ADP-ribosylated proteins captured by Af1521 from human HEK293T cells expressing macrodomain 1 mutant versus wild-type PARP14

HEK293T cells were transfected with YFP-PARP14, either wild type or a mutant whose first macrodomain, an ADP-ribosyl hydrolase, is inactivated. ADP-ribosylated proteins were enriched from lysates on beads carrying the Af1521 ADP-ribose-binding macrodomain. Lysates contained olaparib and a PARG inhibitor to limit PARP1/2 activity and the removal of poly(ADP-ribose). Comparing the two Af1521 captures asks which modified proteins depend on PARP14's own hydrolase activity.

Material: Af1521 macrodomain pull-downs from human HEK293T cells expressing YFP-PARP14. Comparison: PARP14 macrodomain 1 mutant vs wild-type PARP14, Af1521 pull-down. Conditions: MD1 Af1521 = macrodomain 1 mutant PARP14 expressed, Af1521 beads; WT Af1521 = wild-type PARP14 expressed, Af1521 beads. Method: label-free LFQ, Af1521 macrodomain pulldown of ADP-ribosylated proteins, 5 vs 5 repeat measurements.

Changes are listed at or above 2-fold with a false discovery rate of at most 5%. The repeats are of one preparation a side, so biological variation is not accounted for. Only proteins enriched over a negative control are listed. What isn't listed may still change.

Of 2385 proteins compared, 3 were higher and 2 lower in “MD1 Af1521” than in “WT Af1521”.

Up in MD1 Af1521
Gene	Factor	q
RNF114	3.2-fold	0.008
TNKS	2.3-fold	0.004
TNKS2	2.1-fold	0.0003

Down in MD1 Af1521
Gene	Factor	q
INF2	14-fold	3e-08
DIAPH1	7.5-fold	1e-07

Very few captured proteins differ between the two forms of PARP14. Higher in the mutant are RNF114, a ubiquitin ligase that recognises ADP-ribosylated substrates, and both tankyrases, consistent with loss of hydrolase activity. The formins INF2 and DIAPH1 are captured less with the mutant; the reason is not clear from this experiment. The five replicates per group are technical replicates.